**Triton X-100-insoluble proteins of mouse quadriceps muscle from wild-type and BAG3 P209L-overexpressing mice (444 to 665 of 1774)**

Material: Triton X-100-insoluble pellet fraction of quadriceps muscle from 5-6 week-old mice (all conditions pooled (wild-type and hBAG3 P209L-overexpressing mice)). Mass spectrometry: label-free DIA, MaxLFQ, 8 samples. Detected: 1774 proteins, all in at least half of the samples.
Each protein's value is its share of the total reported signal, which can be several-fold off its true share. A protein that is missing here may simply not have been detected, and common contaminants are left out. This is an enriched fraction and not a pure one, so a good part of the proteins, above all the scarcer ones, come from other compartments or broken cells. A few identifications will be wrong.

| rank | gene | name | abundance (%) | found in | annotated in |
| --- | --- | --- | --- | --- | --- |
| 444 | Rps25 | Small ribosomal subunit protein eS25 | 0.02 | 8/8 | cytoplasm |
| 445 | Synpo | Synaptopodin | 0.02 | 8/8 | cytoplasm and cytoskeleton |
| 446 | Ntmt1 | N-terminal Xaa-Pro-Lys N-methyltransferase 1 | 0.02 | 8/8 | nucleus |
| 447 | Sync | Syncoilin | 0.019 | 8/8 | cytoplasm and perinuclear region |
| 448 | Cox6b1 | Cytochrome c oxidase subunit 6B1 | 0.019 | 8/8 | mitochondrion |
| 449 | Psma3 | Proteasome subunit alpha type-3 | 0.019 | 8/8 | cytoplasm and nucleus |
| 450 | Myh10 | Myosin-10 | 0.019 | 7/8 | cell projection and lamellipodium |
| 451 | Fn1 | Fibronectin | 0.019 | 8/8 | secreted and extracellular space |
| 452 | Arpc4 | Actin-related protein 2/3 complex subunit 4 | 0.019 | 8/8 | cytoplasm and cytoskeleton |
| 453 | Itih1 | Inter-alpha-trypsin inhibitor heavy chain H1 | 0.019 | 7/8 | secreted |
| 454 | F13a1 | Coagulation factor XIII A chain | 0.019 | 8/8 | cytoplasm and secreted |
| 455 | Dysf | Dysferlin | 0.019 | 8/8 | cell membrane and sarcolemma |
| 456 | Hnrnpa1 | Heterogeneous nuclear ribonucleoprotein A1 | 0.019 | 8/8 | nucleus and cytoplasm |
| 457 | Hspb2 | Heat shock protein beta-2 | 0.019 | 8/8 | cytoplasm and nucleus |
| 458 | Aifm1 | Apoptosis-inducing factor 1, mitochondrial | 0.019 | 8/8 | mitochondrion and cytoplasm |
| 459 | Aldoart1 | Fructose-bisphosphate aldolase | 0.019 | 8/8 |  |
| 460 | Pdk2 | [Pyruvate dehydrogenase (acetyl-transferring)] kinase isozyme 2, mitochondrial | 0.019 | 8/8 | mitochondrion |
| 461 | Ndufs4 | NADH dehydrogenase [ubiquinone] iron-sulfur protein 4, mitochondrial | 0.019 | 8/8 | mitochondrion |
| 462 | Plin4 | Perilipin-4 | 0.018 | 8/8 | cell membrane and cytoplasm |
| 463 | Smpx | Small muscular protein | 0.018 | 8/8 |  |
| 464 | Lmnb2 | Lamin-B2 | 0.018 | 8/8 | nucleus |
| 465 | Camk2d | Calcium/calmodulin-dependent protein kinase type II subunit delta | 0.018 | 8/8 | cell membrane and sarcolemma |
| 466 | Padi2 | Protein-arginine deiminase type-2 | 0.018 | 8/8 | cytoplasm |
| 467 | Hspa1l | Heat shock 70 kDa protein 1-like | 0.018 | 8/8 |  |
| 468 | Gpx3 | Glutathione peroxidase 3 | 0.018 | 8/8 | secreted |
| 469 | Psmc1 | 26S proteasome regulatory subunit 4 | 0.018 | 8/8 | cytoplasm and nucleus |
| 470 | Sdha | Succinate dehydrogenase [ubiquinone] flavoprotein subunit, mitochondrial | 0.018 | 8/8 | mitochondrion |
| 471 | Ddx1 | ATP-dependent RNA helicase DDX1 | 0.018 | 8/8 | nucleus and cytoplasm |
| 472 | Twf2 | Twinfilin-2 | 0.018 | 8/8 | cytoplasm and cytoskeleton |
| 473 | Rpl19 | Large ribosomal subunit protein eL19 | 0.018 | 7/8 | cytoplasm |
| 474 | Rack1 | Small ribosomal subunit protein RACK1 | 0.018 | 8/8 | cell membrane and cytoplasm |
| 475 | Xirp1 | Xin actin-binding repeat-containing protein 1 | 0.018 | 8/8 | cell junction and adherens junction |
| 476 | Psmc5 | 26S proteasome regulatory subunit 8 | 0.018 | 8/8 | cytoplasm and nucleus |
| 477 | Ndufb6 | NADH dehydrogenase [ubiquinone] 1 beta subcomplex subunit 6 | 0.018 | 5/8 | mitochondrion |
| 478 | Psma6 | Proteasome subunit alpha type-6 | 0.017 | 8/8 | cytoplasm and nucleus |
| 479 | Sgca | Alpha-sarcoglycan | 0.017 | 8/8 | cell membrane and sarcolemma |
| 480 | Rps19 | Small ribosomal subunit protein eS19 | 0.017 | 8/8 | cytoplasm and nucleus |
| 481 | Cox7a1 | Cytochrome c oxidase subunit 7A1, mitochondrial | 0.017 | 8/8 | mitochondrion |
| 482 | Pabpc4 | Polyadenylate-binding protein | 0.017 | 8/8 |  |
| 483 | Mgst3 | Glutathione S-transferase 3, mitochondrial | 0.017 | 8/8 | mitochondrion |
| 484 | Coq10a | Coenzyme Q10A | 0.017 | 7/8 |  |
| 485 | Rpl13a | Large ribosomal subunit protein uL13 | 0.017 | 8/8 | cytoplasm |
| 486 | Dnajb6 | DnaJ homolog subfamily B member 6 | 0.017 | 7/8 | cytoplasm and perinuclear region |
| 487 | Snx9 | Sorting nexin-9 | 0.017 | 5/8 | cytoplasmic vesicle membrane and cell membrane |
| 488 | Fbl | rRNA 2'-O-methyltransferase fibrillarin | 0.017 | 8/8 | nucleus and nucleolus |
| 489 | Rpl7a | Large ribosomal subunit protein eL8 | 0.017 | 8/8 | cytoplasm |
| 490 | Hk2 | Hexokinase-2 | 0.017 | 8/8 | mitochondrion and cytoplasm |
| 491 | Hp1bp3 | Heterochromatin protein 1-binding protein 3 | 0.017 | 8/8 | nucleus and chromosome |
| 492 | Esd | S-formylglutathione hydrolase | 0.017 | 8/8 | cytoplasm and cytoplasmic vesicle |
| 493 | Ppia | Peptidyl-prolyl cis-trans isomerase A | 0.017 | 8/8 | cytoplasm and secreted |
| 494 | Cox5b | Cytochrome c oxidase subunit 5B, mitochondrial | 0.016 | 7/8 | mitochondrion |
| 495 | Cacnb1 | Voltage-dependent L-type calcium channel subunit beta-1 | 0.016 | 8/8 | cell membrane and sarcolemma |
| 496 | Rpl10 | Large ribosomal subunit protein uL16 | 0.016 | 8/8 | cytoplasm |
| 497 | Rps5 | Small ribosomal subunit protein uS7 | 0.016 | 8/8 | cytoplasm and nucleus |
| 498 | Hnrnpu | Heterogeneous nuclear ribonucleoprotein U | 0.016 | 8/8 | nucleus and chromosome |
| 499 | Gpd2 | Glycerol-3-phosphate dehydrogenase, mitochondrial | 0.016 | 8/8 | mitochondrion |
| 500 | Ablim2 | Actin-binding LIM protein 2 | 0.016 | 8/8 | cytoplasm |
| 501 | Idh2 | Isocitrate dehydrogenase [NADP], mitochondrial | 0.016 | 8/8 | mitochondrion |
| 502 | Rps24 | Small ribosomal subunit protein eS24 | 0.016 | 8/8 | cytoplasm and nucleus |
| 503 | Ndufa11 | NADH dehydrogenase [ubiquinone] 1 alpha subcomplex subunit 11 | 0.016 | 5/8 | mitochondrion |
| 504 | Ckb | Creatine kinase B-type | 0.016 | 8/8 | cytoplasm and cytosol |
| 505 | Mpc1 | Mitochondrial pyruvate carrier 1 | 0.016 | 8/8 | mitochondrion |
| 506 | Mettl21c | Protein-lysine methyltransferase METTL21C | 0.016 | 6/8 | nucleus and cytoplasm |
| 507 | Cand2 | Cullin-associated NEDD8-dissociated protein 2 | 0.016 | 8/8 | nucleus |
| 508 | Actn1 | Alpha-actinin-1 | 0.016 | 8/8 | cytoplasm and cytoskeleton |
| 509 | Myh11 | Myosin-11 | 0.016 | 8/8 | melanosome and cytoplasm |
| 510 | Ddx3x | ATP-dependent RNA helicase DDX3X | 0.016 | 8/8 | cell membrane and nucleus |
| 511 | Fbxo32 | F-box only protein 32 | 0.016 | 4/8 | cytoplasm and nucleus |
| 512 | Cog8 | Conserved oligomeric Golgi complex subunit 8 | 0.016 | 5/8 | Golgi |
| 513 | Prkaa2 | 5'-AMP-activated protein kinase catalytic subunit alpha-2 | 0.016 | 7/8 | cytoplasm and nucleus |
| 514 | Rpl3l | Large ribosomal subunit protein uL3-like | 0.016 | 8/8 |  |
| 515 | Npm1 | Nucleophosmin | 0.016 | 8/8 | nucleus and nucleolus |
| 516 | Uqcrb | Cytochrome b-c1 complex subunit 7 | 0.015 | 8/8 | mitochondrion |
| 517 | Psma7 | Proteasome subunit alpha type-7 | 0.015 | 8/8 | cytoplasm and nucleus |
| 518 | Psmc2 | 26S proteasome regulatory subunit 7 | 0.015 | 8/8 | cytoplasm |
| 519 | Coq9 | Ubiquinone biosynthesis protein COQ9, mitochondrial | 0.015 | 8/8 | mitochondrion |
| 520 | Pdhx | Pyruvate dehydrogenase protein X component, mitochondrial | 0.015 | 8/8 | mitochondrion |
| 521 | Sqstm1 | Sequestosome-1 | 0.015 | 8/8 | cytoplasmic vesicle and autophagosome |
| 522 | Fgg | Fibrinogen gamma chain | 0.015 | 8/8 | secreted |
| 523 | Ran | GTP-binding nuclear protein Ran | 0.015 | 8/8 | nucleus and cytoplasm |
| 524 | Hadh | Hydroxyacyl-coenzyme A dehydrogenase, mitochondrial | 0.015 | 8/8 | mitochondrion and nucleus |
| 525 | Hnrnph1/Hnrnph2 | Heterogeneous nuclear ribonucleoprotein H | 0.015 | 8/8 | nucleus and nucleoplasm |
| 526 | Syncrip | Heterogeneous nuclear ribonucleoprotein Q | 0.015 | 8/8 | nucleus and nucleoplasm |
| 527 | Fabp4 | Fatty acid-binding protein, adipocyte | 0.015 | 8/8 | cytoplasm and nucleus |
| 528 | Fbxo40 | F-box only protein 40 | 0.015 | 7/8 | cytoplasm |
| 529 | Coro6 | Coronin-6 | 0.015 | 8/8 |  |
| 530 | Asb16 | Ankyrin repeat and SOCS box protein 16 | 0.015 | 5/8 |  |
| 531 | Fga | Fibrinogen alpha chain | 0.015 | 8/8 | secreted |
| 532 | Mtnd1 | NADH-ubiquinone oxidoreductase chain 1 | 0.015 | 8/8 | mitochondrion |
| 533 | Postn | Periostin | 0.015 | 7/8 | Golgi and secreted |
| 534 | Ppp1r3a | Protein phosphatase 1 regulatory subunit 3A | 0.015 | 8/8 | membrane |
| 535 | Psmd12 | 26S proteasome non-ATPase regulatory subunit 12 | 0.015 | 8/8 |  |
| 536 | Ppp2r1a | Serine/threonine-protein phosphatase 2A 65 kDa regulatory subunit A alpha isoform | 0.015 | 8/8 | cytoplasm and nucleus |
| 537 | Dnajb5 | DnaJ homolog subfamily B member 5 | 0.015 | 8/8 |  |
| 538 | Actr3 | Actin-related protein 3 | 0.015 | 8/8 | cytoplasm and cytoskeleton |
| 539 | Pbxip1 | Pre-B-cell leukemia transcription factor-interacting protein 1 | 0.015 | 8/8 | cytoplasm and cytoskeleton |
| 540 | Tnnc1 | Troponin C, slow skeletal and cardiac muscles | 0.014 | 4/8 |  |
| 541 | Psma2 | Proteasome subunit alpha type-2 | 0.014 | 8/8 | cytoplasm and nucleus |
| 542 | Eif3f | Eukaryotic translation initiation factor 3 subunit F | 0.014 | 8/8 | cytoplasm |
| 543 | Akr1b1 | Aldo-keto reductase family 1 member B1 | 0.014 | 8/8 | cytoplasm |
| 544 | Ndufb5 | NADH dehydrogenase [ubiquinone] 1 beta subcomplex subunit 5, mitochondrial | 0.014 | 8/8 | mitochondrion |
| 545 | Ndufb7 | NADH dehydrogenase [ubiquinone] 1 beta subcomplex subunit 7 | 0.014 | 7/8 | mitochondrion |
| 546 | Lmod2 | Leiomodin-2 | 0.014 | 7/8 | cytoplasm and myofibril |
| 547 | Tns1 | Tensin-1 | 0.014 | 8/8 | cell surface and cell junction |
| 548 | Sun2 | SUN domain-containing protein 2 | 0.014 | 8/8 | nucleus and endosome membrane |
| 549 | Pebp1 | Phosphatidylethanolamine-binding protein 1 | 0.014 | 8/8 | cytoplasm |
| 550 | Apoo | MICOS complex subunit Mic26 | 0.014 | 8/8 | mitochondrion and endoplasmic reticulum |
| 551 | Prdx2 | Peroxiredoxin-2 | 0.014 | 8/8 | cytoplasm |
| 552 | Psma5 | Proteasome subunit alpha type-5 | 0.014 | 8/8 | cytoplasm and nucleus |
| 553 | Anxa5 | Annexin A5 | 0.014 | 8/8 |  |
| 554 | Clasp2 | CLIP-associating protein 2 | 0.014 | 8/8 | cytoplasm and cytoskeleton |
| 555 | Sgcd | Delta-sarcoglycan | 0.014 | 8/8 | cell membrane and sarcolemma |
| 556 | Trappc1 | Trafficking protein particle complex subunit 1 | 0.014 | 4/8 | Golgi and endoplasmic reticulum |
| 557 | Hnrnpk | Heterogeneous nuclear ribonucleoprotein K | 0.014 | 8/8 | cytoplasm and nucleus |
| 558 | Camk2b | Calcium/calmodulin-dependent protein kinase type II subunit beta | 0.014 | 8/8 | cytoplasm and cytoskeleton |
| 559 | Sntb1 | Beta-1-syntrophin | 0.014 | 8/8 | cell membrane and sarcolemma |
| 560 | Actn4 | Alpha-actinin-4 | 0.014 | 8/8 | nucleus and cytoplasm |
| 561 | Casq2 | Calsequestrin-2 | 0.013 | 8/8 | sarcoplasmic reticulum lumen |
| 562 | Dars1 | Aspartate--tRNA ligase, cytoplasmic | 0.013 | 8/8 | cytoplasm |
| 563 | Igfn1 | Immunoglobulin-like and fibronectin type III domain-containing protein 1 | 0.013 | 8/8 | nucleus and cytoplasm |
| 564 | Uqcrh | Cytochrome b-c1 complex subunit 6, mitochondrial | 0.013 | 8/8 | mitochondrion |
| 565 | Gc | Vitamin D-binding protein | 0.013 | 8/8 | secreted |
| 566 | Fh | Fumarate hydratase, mitochondrial | 0.013 | 8/8 | mitochondrion and cytoplasm |
| 567 | Hnrnpc | Heterogeneous nuclear ribonucleoproteins C1/C2 | 0.013 | 8/8 | nucleus |
| 568 | Myh14 | Myosin-14 | 0.013 | 8/8 |  |
| 569 | Srsf7 | Serine/arginine-rich splicing factor 7 | 0.013 | 8/8 | nucleus and cytoplasm |
| 570 | Dtna | Dystrobrevin alpha | 0.013 | 8/8 | cytoplasm and synapse |
| 571 | Eci1 | Enoyl-CoA delta isomerase 1, mitochondrial | 0.013 | 8/8 | mitochondrion |
| 572 | Rtcb | RNA-splicing ligase RtcB homolog | 0.013 | 8/8 | nucleus and cytoplasm |
| 573 | Col18a1 | Collagen alpha-1(XVIII) chain | 0.013 | 8/8 | secreted and extracellular space |
| 574 | Gstm1 | Glutathione S-transferase Mu 1 | 0.013 | 8/8 | cytoplasm |
| 575 | Myh7b | Myosin-7B | 0.013 | 5/8 | membrane |
| 576 | Ndufv2 | NADH dehydrogenase [ubiquinone] flavoprotein 2, mitochondrial | 0.013 | 8/8 | mitochondrion |
| 577 | Rtn4 | Reticulon-4 | 0.013 | 8/8 | endoplasmic reticulum and cell membrane |
| 578 | Eif5a | Eukaryotic translation initiation factor 5A-1 | 0.013 | 8/8 | cytoplasm and nucleus |
| 579 | Cisd1 | CDGSH iron-sulfur domain-containing protein 1 | 0.013 | 8/8 | mitochondrion |
| 580 | Prdx3 | Thioredoxin-dependent peroxide reductase, mitochondrial | 0.013 | 8/8 | mitochondrion and cytoplasm |
| 581 | Tcp1 | T-complex protein 1 subunit alpha | 0.013 | 8/8 | cytoplasm and cytosol |
| 582 | Snrpd1 | Small nuclear ribonucleoprotein Sm D1 | 0.013 | 8/8 | cytoplasm and cytosol |
| 583 | Ppp1ca | Serine/threonine-protein phosphatase PP1-alpha catalytic subunit | 0.013 | 6/8 | cytoplasm and nucleus |
| 584 | Aimp1 | Aminoacyl tRNA synthase complex-interacting multifunctional protein 1 | 0.013 | 8/8 | nucleus and cytoplasm |
| 585 | Atp5mc1 | ATP synthase F(0) complex subunit C1, mitochondrial | 0.013 | 4/8 | mitochondrion |
| 586 | Lmo7 | LIM domain only 7 | 0.013 | 8/8 |  |
| 587 | Eif2s3x | Eukaryotic translation initiation factor 2 subunit 3, X-linked | 0.013 | 8/8 | cytoplasm and cytosol |
| 588 | Psmd2 | 26S proteasome non-ATPase regulatory subunit 2 | 0.012 | 8/8 |  |
| 589 | Bckdk | Branched-chain alpha-ketoacid dehydrogenase kinase | 0.012 | 8/8 | mitochondrion |
| 590 | Pdlim1 | PDZ and LIM domain protein 1 | 0.012 | 7/8 | cytoplasm and cytoskeleton |
| 591 | Klhl30 | Kelch-like protein 30 | 0.012 | 4/8 |  |
| 592 | Dctn3 | Dynactin subunit 3 | 0.012 | 5/8 | cytoplasm and cytoskeleton |
| 593 | Clu | Clusterin | 0.012 | 7/8 | secreted and nucleus |
| 594 | Calm1/Calm2/Calm3 | Calmodulin-1 | 0.012 | 8/8 | cytoplasm and cytoskeleton |
| 595 | Ndufa6 | NADH dehydrogenase [ubiquinone] 1 alpha subcomplex subunit 6 | 0.012 | 8/8 | mitochondrion |
| 596 | Ppib | Peptidyl-prolyl cis-trans isomerase B | 0.012 | 8/8 | endoplasmic reticulum and melanosome |
| 597 | Psmd14 | 26S proteasome non-ATPase regulatory subunit 14 | 0.012 | 8/8 |  |
| 598 | Trim35 | E3 ubiquitin-protein ligase TRIM35 | 0.012 | 4/8 | cytoplasm and nucleus |
| 599 | Map4 | Microtubule-associated protein 4 | 0.012 | 8/8 | cytoplasm and cytoskeleton |
| 600 | Cops7a | COP9 signalosome complex subunit 7a | 0.012 | 6/8 | cytoplasm and nucleus |
| 601 | Mcu | Calcium uniporter protein, mitochondrial | 0.012 | 5/8 | mitochondrion |
| 602 | Serpinb6 | Serpin B6 | 0.012 | 7/8 | cytoplasm |
| 603 | Tubb4a | Tubulin beta-4A chain | 0.012 | 8/8 | cytoplasm and cytoskeleton |
| 604 | Hnrnpm | Heterogeneous nuclear ribonucleoprotein M | 0.012 | 8/8 | nucleus |
| 605 | Rps11 | Small ribosomal subunit protein uS17 | 0.012 | 8/8 | cytoplasm and nucleus |
| 606 | Lonp1 | Lon protease homolog, mitochondrial | 0.012 | 8/8 | mitochondrion |
| 607 | Aldh2 | Aldehyde dehydrogenase, mitochondrial | 0.012 | 8/8 | mitochondrion |
| 608 | Cavin4 | Caveolae-associated protein 4 | 0.012 | 8/8 | cytoplasm and myofibril |
| 609 | Map2k3 | Dual specificity mitogen-activated protein kinase kinase 3 | 0.012 | 8/8 |  |
| 610 | Cpa3 | Mast cell carboxypeptidase A | 0.012 | 8/8 | cytoplasmic vesicle and secretory vesicle |
| 611 | Col4a1 | Collagen alpha-1(IV) chain | 0.012 | 7/8 | secreted and extracellular space |
| 612 | Cycs | Cytochrome c, somatic | 0.012 | 8/8 | mitochondrion |
| 613 | Utp14b | U3 small nucleolar RNA-associated protein 14 homolog B | 0.012 | 5/8 | nucleus and nucleolus |
| 614 | Ncl | Nucleolin | 0.012 | 8/8 | nucleus and nucleolus |
| 615 | Psmd11 | 26S proteasome non-ATPase regulatory subunit 11 | 0.012 | 8/8 |  |
| 616 | Ap2s1 | AP-2 complex subunit sigma | 0.012 | 7/8 | cell membrane and membrane |
| 617 | Acad12 | Acyl-Coenzyme A dehydrogenase family, member 12 | 0.011 | 8/8 |  |
| 618 | Tln2 | Talin-2 | 0.011 | 8/8 | cytoplasm and cell junction |
| 619 | Eef1g | Elongation factor 1-gamma | 0.011 | 8/8 |  |
| 620 | Ap2m1 | AP-2 complex subunit mu | 0.011 | 8/8 | cell membrane and membrane |
| 621 | Hspa1b/Hspa1a | Heat shock 70 kDa protein 1B | 0.011 | 8/8 | cytoplasm and cytoskeleton |
| 622 | Iars1 | Isoleucine--tRNA ligase, cytoplasmic | 0.011 | 8/8 | cytoplasm and cytosol |
| 623 | Prx | Periaxin | 0.011 | 8/8 | cell membrane and cell junction |
| 624 | Etfb | Electron transfer flavoprotein subunit beta | 0.011 | 8/8 | mitochondrion |
| 625 | Rpl30 | Large ribosomal subunit protein eL30 | 0.011 | 7/8 | cytoplasm |
| 626 | Mlip | Muscular LMNA-interacting protein | 0.011 | 8/8 | nucleus and pml body |
| 627 | Prdx6 | Peroxiredoxin-6 | 0.011 | 8/8 | cytoplasm and lysosome |
| 628 | Coq6 | Ubiquinone biosynthesis monooxygenase COQ6, mitochondrial | 0.011 | 5/8 | mitochondrion and Golgi |
| 629 | Trip10 | Cdc42-interacting protein 4 | 0.011 | 6/8 | cytoplasm and cytoskeleton |
| 630 | Ahnak2 | AHNAK nucleoprotein 2 | 0.011 | 6/8 |  |
| 631 | Opa1 | Dynamin-like GTPase OPA1, mitochondrial | 0.011 | 8/8 | mitochondrion |
| 632 | Snrpd3 | Small nuclear ribonucleoprotein Sm D3 | 0.011 | 8/8 | cytoplasm and cytosol |
| 633 | Capn1 | Calpain-1 catalytic subunit | 0.011 | 8/8 | cytoplasm and cell membrane |
| 634 | Prkaa1/Prkaa2 | 5'-AMP-activated protein kinase catalytic subunit alpha-1 | 0.011 | 7/8 | cytoplasm and nucleus |
| 635 | Tra2b | Transformer-2 protein homolog beta | 0.011 | 8/8 | nucleus |
| 636 | Hnrnpd | Heterogeneous nuclear ribonucleoprotein D0 | 0.011 | 8/8 | nucleus and cytoplasm |
| 637 | Mtnd4 | NADH-ubiquinone oxidoreductase chain 4 | 0.011 | 8/8 | mitochondrion |
| 638 | Ddx5 | Probable ATP-dependent RNA helicase DDX5 | 0.011 | 8/8 | nucleus and nucleolus |
| 639 | Ndufa5 | NADH dehydrogenase [ubiquinone] 1 alpha subcomplex subunit 5 | 0.011 | 8/8 | mitochondrion |
| 640 | Fbxl22 | F-box and leucine-rich protein 22 | 0.011 | 4/8 | cytoplasm and myofibril |
| 641 | Tardbp | TAR DNA-binding protein 43 | 0.011 | 8/8 | nucleus and cytoplasm |
| 642 | Tmpo | Lamina-associated polypeptide 2, isoforms alpha/zeta | 0.011 | 8/8 | nucleus and chromosome |
| 643 | Sypl2 | Synaptophysin-like protein 2 | 0.011 | 8/8 | membrane |
| 644 | Hsph1 | Heat shock protein 105 kDa | 0.011 | 5/8 | cytoplasm and nucleus |
| 645 | Nefm | Neurofilament medium polypeptide | 0.011 | 8/8 | cytoplasm and cytoskeleton |
| 646 | Tmod2 | Tropomodulin-2 | 0.011 | 7/8 | cytoplasm and cytoskeleton |
| 647 | Glul | Glutamine synthetase | 0.011 | 8/8 | cytoplasm and cytosol |
| 648 | Coq5 | 2-methoxy-6-polyprenyl-1,4-benzoquinol methylase, mitochondrial | 0.011 | 7/8 | mitochondrion |
| 649 | Sdr39u1 | Epimerase family protein SDR39U1 | 0.011 | 6/8 |  |
| 650 | Hnrnpl | Heterogeneous nuclear ribonucleoprotein L | 0.011 | 8/8 | nucleus and nucleoplasm |
| 651 | Snd1 | Staphylococcal nuclease domain-containing protein 1 | 0.01 | 8/8 | cytoplasm and nucleus |
| 652 | Cox7a2 | Cytochrome c oxidase subunit 7A2, mitochondrial | 0.01 | 8/8 | mitochondrion |
| 653 | Mvp | Major vault protein | 0.01 | 8/8 | cytoplasm and nucleus |
| 654 | Elob | Elongin-B | 0.01 | 8/8 | nucleus |
| 655 | Tpt1 | Translationally-controlled tumor protein | 0.01 | 7/8 | cytoplasm |
| 656 | Kars1 | Lysine--tRNA ligase | 0.01 | 8/8 | cytoplasm and cytosol |
| 657 | Rars1 | Arginine--tRNA ligase, cytoplasmic | 0.01 | 8/8 | cytoplasm and cytosol |
| 658 | Lrrc30 | Leucine-rich repeat-containing protein 30 | 0.01 | 4/8 |  |
| 659 | Psmd6 | 26S proteasome non-ATPase regulatory subunit 6 | 0.01 | 8/8 |  |
| 660 | Rps21 | Small ribosomal subunit protein eS21 | 0.01 | 6/8 | cytoplasm and cytosol |
| 661 | Myl9 | Myosin regulatory light polypeptide 9 | 0.01 | 8/8 | cytoplasm and cytoskeleton |
| 662 | Eif3e | Eukaryotic translation initiation factor 3 subunit E | 0.01 | 8/8 | cytoplasm and nucleus |
| 663 | Nme2 | Nucleoside diphosphate kinase B | 0.01 | 8/8 | cytoplasm and cell projection |
| 664 | Myo18b | Myosin XVIIIb | 0.01 | 8/8 |  |
| 665 | Cmbl | Carboxymethylenebutenolidase homolog | 0.01 | 8/8 | cytoplasm and cytosol |